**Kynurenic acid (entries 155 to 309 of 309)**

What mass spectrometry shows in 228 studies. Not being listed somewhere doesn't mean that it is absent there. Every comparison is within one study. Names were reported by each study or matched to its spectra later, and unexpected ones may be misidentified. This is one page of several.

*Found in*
  blood plasma (Mus musculus with Plasmodium chabaudi)	1 study
  stress erythroid progenitors (Mus musculus)	1 study
  colon (Mus musculus)	1 study
  spleen (Mus musculus)	1 study
  cecum (Mus musculus with Escherichia coli)	1 study
  hematopoietic stem and progenitor cells (Mus musculus)	1 study
  tumor-associated myeloid cells (Mus musculus)	1 study
  cecal contents (Mus musculus with Eggerthella lenta)	1 study
  large intestine contents (Mus musculus)	1 study
  large intestine contents (Mus musculus with Eggerthella lenta)	1 study
  small intestine contents (Mus musculus)	1 study
  small intestine contents (Mus musculus with Eggerthella lenta)	1 study
  choroid plexus (Mus musculus)	1 study
  dorsal root ganglion (Mus musculus)	1 study
  cultured kidney cells (Mus musculus)	1 study
  fetal brain (Mus musculus)	1 study
  fetal heart (Mus musculus)	1 study
  fetal liver (Mus musculus)	1 study
  bone marrow-derived macrophages (Mus musculus)	1 study
  cerebrospinal fluid (Mus musculus)	1 study
  frontal cortex (Mus musculus)	1 study
  colon mucosa (Mus musculus)	1 study
  microglia (Mus musculus)	1 study
  stomach contents (Mus musculus)	1 study
  proximal small intestine contents (Mus musculus)	1 study
  mid small intestine contents (Mus musculus)	1 study
  distal small intestine contents (Mus musculus)	1 study
  brain (Mus musculus)	1 study
  Pfa1 cells (Mus musculus)	1 study
  CD4+ T cells (Mus musculus)	1 study
  astrocytes (Mus musculus)	1 study
  portal vein plasma (Mus musculus)	1 study
  small cell lung cancer cells (Mus musculus)	1 study
  leaf (Ocimum basilicum)	1 study
  edible part (Ocimum basilicum)	1 study
  flag leaf (Oryza sativa)	1 study
  leaf (Oryza sativa)	1 study
  rumen fluid (Ovis aries)	1 study
  cultured cells (Plasmodium falciparum)	1 study
  cecal contents (Rattus norvegicus)	1 study
  amniotic fluid (Rattus norvegicus)	1 study
  hippocampus (Rattus norvegicus)	1 study
  cortex (Rattus norvegicus)	1 study
  hypothalamus (Rattus norvegicus)	1 study
  gastrocnemius muscle (Rattus norvegicus)	1 study
  skeletal muscle (vastus lateralis) (Rattus norvegicus)	1 study
  kidney (Rattus norvegicus)	1 study
  colon (Rattus norvegicus)	1 study
  spleen (Rattus norvegicus)	1 study
  ovary (Rattus norvegicus)	1 study
  lung (Rattus norvegicus)	1 study
  small intestine (Rattus norvegicus)	1 study
  brown adipose tissue (Rattus norvegicus)	1 study
  white adipose tissue (Rattus norvegicus)	1 study
  vena cava (Rattus norvegicus)	1 study
  blood serum (Rattus norvegicus)	1 study
  heart (Rattus norvegicus)	1 study
  feces (Rhinoceros unicornis)	1 study
  yeast (Saccharomyces cerevisiae)	1 study
  leaf (Sisymbrium officinale)	1 study
  edible part (Spinacia oleracea)	1 study
  larva (Tenebrio molitor)	1 study
  herb (Thymus vulgaris)	1 study
  flag leaf (Triticum aestivum)	1 study
  tadpole (Xenopus tropicalis)	1 study
  tail (Xenopus tropicalis)	1 study
  whole tadpole (Xenopus tropicalis)	1 study
  feces (microbial community with Canis lupus familiaris)	1 study
  herb salt (food metagenome)	1 study

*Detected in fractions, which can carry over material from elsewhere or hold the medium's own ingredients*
  cultured cells, ethyl acetate extract of culture broth (Escherichia coli)	1 study
  BeWo cells, culture medium (Homo sapiens)	1 study
  breast milk, fat fraction (Homo sapiens)	1 study
  breast milk, skim fraction (Homo sapiens)	1 study
  HT-29 cells, culture medium (Homo sapiens)	1 study
  Caco-2 cells, culture medium (Homo sapiens)	1 study
  cardiac fibroblasts, culture medium (Homo sapiens)	1 study
  BT-549 cells, culture medium (Homo sapiens)	1 study
  MDA-MB-231 cells, culture medium (Homo sapiens)	1 study
  culture medium (Homo sapiens)	1 study
  CAR-T cells, culture medium (Homo sapiens)	1 study
  heart interstitial fluid, interstitial fluid (Mus musculus)	1 study
  kidney interstitial fluid, interstitial fluid (Mus musculus)	1 study
  liver interstitial fluid, interstitial fluid (Mus musculus)	1 study
  lung interstitial fluid, interstitial fluid (Mus musculus)	1 study
  culture medium (Mus musculus)	1 study
  cultured cells, culture medium (Veillonella parvula)	1 study
  fermenting apple juice, particulate matter (microbial community with Malus domestica)	1 study
  fermenting apple juice, supernatant (microbial community with Malus domestica)	1 study
  reactor water, culture medium (microbial community)	1 study

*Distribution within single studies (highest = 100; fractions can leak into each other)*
  Mus musculus: kidney 100, liver 20, lung 10, heart 3
  Mus musculus: kidney interstitial fluid interstitial fluid 100, liver interstitial fluid interstitial fluid 50, lung interstitial fluid interstitial fluid 12, heart interstitial fluid interstitial fluid 6

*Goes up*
  primary astrocytes cultured from cortex and hippocampus of postnatal wild-type mice | IL-1α plus S3QEL1.2 vs IL-1α alone | 1.6× (n=4)
  blood plasma of Malian individuals infected with Plasmodium falciparum | febrile malaria in transmission season vs asymptomatic infection at end of dry season | 2.6× (n=12)
  blood plasma of healthy adults with overweight or obesity | high-dose glucagon infusion 71 h vs before infusion | 1.6× (n=10)
  plasma from adult humans | septic shock vs ambulatory controls | 4.3× (n=19)
  plasma from adult humans | septic shock vs cardiogenic shock | 2.6× (n=19)
  blood plasma of untrained adult men in the sprint-interval exercise arm | immediately after sprint-interval exercise vs before exercise | 1.7× (n=10)
  serum of adult C57BL/6J mice fed a casein diet | adenine-induced chronic kidney disease vs control casein diet | 1.7× (n=8)
  serum of children | Plasmodium falciparum malaria vs before infection | 1.8× (n=99)
  serum of patients tested for SARS-CoV-2 | severe COVID-19 vs SARS-CoV-2 negative | 2.6× (n=15)
  serum of male student race walkers | immediately after race walking vs before exercise | 1.9× (n=19)
  human BT-474 breast cancer cells (intracellular metabolites) | 1 uM Fasnall vs untreated | 1.6× (n=3)
  human BT-474 breast cancer cells (intracellular metabolites) | 5 uM Fasnall vs untreated | 2.9× (n=3)
  human BT-474 breast cancer cells (intracellular metabolites) | 40 uM Fasnall vs untreated | 2.3× (n=3)
  cecal contents of 129S1/SvImJ mice | vancomycin vs placebo, both on high-fat diet | 1.5× (n=4)
  cecal contents of C57BL/6J mice | metronidazole vs placebo, both on high-fat diet | 3.6× (n=4)
  cecal contents of C57BL/6J mice | vancomycin vs placebo, both on high-fat diet | 4.5× (n=4)
  cecal contents of adult male Swiss Webster mice | five-member bacterial community vs germ-free | 4.4× (n=9)
  cecal contents of adult male Swiss Webster mice | six-member bacterial community vs germ-free | 5.8× (n=9)
  colon of mice | 9 Gy irradiation vs not irradiated, both after saline infusion | 4.5× (n=4)
  colon of mice | 11 Gy irradiation vs not irradiated, both after saline infusion | 3.2× (n=4)
  SAM1 SAM2 double-knockout Saccharomyces cerevisiae cells (CEN.PK) | 4 h after SAM withdrawal vs 0 h | 3.3× (n=3)
  SAM1 SAM2 double-knockout Saccharomyces cerevisiae cells (CEN.PK) | 6 h after SAM withdrawal vs 0 h | 4× (n=3)
  SAM1 SAM2 double-knockout Saccharomyces cerevisiae cells (CEN.PK) | 15 h after SAM withdrawal vs 0 h | 2.1× (n=3)
  anaerobic liquid cultures of Eggerthella lenta (cells and medium) | 48 h vs 6 h of growth in CHG-R medium | 1.8× (n=3)
  feces of adult male Swiss Webster mice | six-member bacterial community vs germ-free | 6.3× (n=3)
  feces of female C57BL/6J mice bearing subcutaneous tumors | high-cellulose purified diet vs low-fiber purified diet, both with anti-PD-1 | 2.9× (n=6)
  feces of adult male C57BL/6 mice | Altered Schaedler flora colonization vs germ-free | 2× (n=6)
  feces of adult male C57BL/6J mice | conventionally raised vs germ-free | 6.1× (n=9)
  flag leaves of bread wheat cultivar Sonalika | high temperature vs control temperature, 7 days | 2.8× (n=6)
  flag leaves of stay-green bread wheat genotype | high temperature vs control temperature, 10 days | 3.4× (n=6)
  heads of adult Drosophila melanogaster | glial Ak1 knockdown vs control | 3.8× (n=3)
  kidneys of newborn (P0) mice | prenatal rapamycin vs vehicle in Tsc1 knockout | 3.5× (n=5)
  left ventricular myocardium of adult humans | ischaemic cardiomyopathy without diabetes vs healthy donors | 1.7× (n=16)
  small cell lung cancer cells derived from Rb1/Trp53 floxed (RP) mouse tumours | ASCL1-high neuroendocrine floaters vs ASCL1-low non-neuroendocrine stickers | 6.3× (n=10)

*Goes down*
  human A549 lung cancer cells with doxycycline-inducible NRF2 shRNA and shRNA-resistant full-length NRF2 | doxycycline (endogenous NRF2 knockdown, full-length NRF2 rescue) vs no doxycycline | 2.4× (n=4)
  blood plasma of male C57BL/6 mice | high-fat diet for 10 weeks vs chow diet, both in adult mice | 2× (n=10)
  serum of adult male Swiss Webster mice | six-member bacterial community vs germ-free | 1.7× (n=5)
  serum of male C57BL/6 STAM-model mice at 7 weeks of age | STZ plus high-fat diet (STAM) vs control at 7 weeks of age | 2× (n=5)
  caecal contents of adult male conventional C57BL/6J mice | restraint stress (collected immediately) vs naive | 2.9× (n=7)
  caecal contents of adult male colonized germ-free C57BL/6J mice | restraint stress (collected immediately) vs naive | 1.9× (n=7)
  luminal contents of the cecum of C57BL/6 mice | amoxicillin vs vehicle | 1.9× (n=6)
  cecal contents of male 129S6 mice fed a high-fat diet vs cecal contents of male C57BL/6J mice fed a high-fat diet | 129S6 vs C57BL/6J | 4× (n=6)
  luminal contents of the colon of C57BL/6 mice | amoxicillin vs vehicle | 4.1× (n=5)
  human feces | Crohn's disease vs healthy controls | 1.6× (n=27)
  haemolymph of captive adult Cherax tenuimanus crayfish | males vs females, both before pairing | 64× (n=5)
  kidneys of newborn (P0) mice | nephron progenitor Tsc1 knockout vs wild type, both vehicle | 1.9× (n=7)
  liver of adult female NSG mice | Fasnall (15 min) vs control | 2.5× (n=3)
  liver of adult female NSG mice | Fasnall (1 h) vs control | 1.8× (n=3)
  canine MDCK kidney cells | Exoc5 knockdown vs control | 3.8× (n=6)
  spleen of mice | 9 Gy irradiation vs not irradiated, both iron-infused | 1.7× (n=5)
  spleen of mice | 10 Gy irradiation vs not irradiated, both iron-infused | 2.1× (n=5)
  urine of adult male Swiss Webster mice | five-member bacterial community vs germ-free | 1.8× (n=3)
  urine of adult male Swiss Webster mice | six-member bacterial community vs germ-free | 1.7× (n=3)
  urine of adult male Swiss Webster mice | conventional microbiota vs germ-free | 3.7× (n=3)

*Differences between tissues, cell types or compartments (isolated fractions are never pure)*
  Homo sapiens | ccRCC tumour vs adjacent normal kidney, both sampled intraoperatively in vivo | 4.8× lower (n=5)
  Mus musculus | kidney vs heart | 19× higher (n=8)
  Mus musculus interstitial fluid | kidney vs heart interstitial fluid | 12× higher (n=8)
  Mus musculus | liver vs heart | 5.3× higher (n=8)
  Mus musculus interstitial fluid | liver vs heart interstitial fluid | 6× higher (n=8)
  Mus musculus | lung vs heart | 3.1× higher (n=7)
  Mus musculus interstitial fluid | lung vs heart interstitial fluid | 2.7× higher (n=8)
  Mus musculus | portal vein vs cardiac plasma, C57BL/6J mice | 2.5× lower (n=6)
  Mus musculus | portal vein vs cardiac plasma, 129S1 mice | 2.4× lower (n=6)
  Mus musculus | portal vein vs cardiac plasma, 129S6 mice | 2.1× lower (n=6)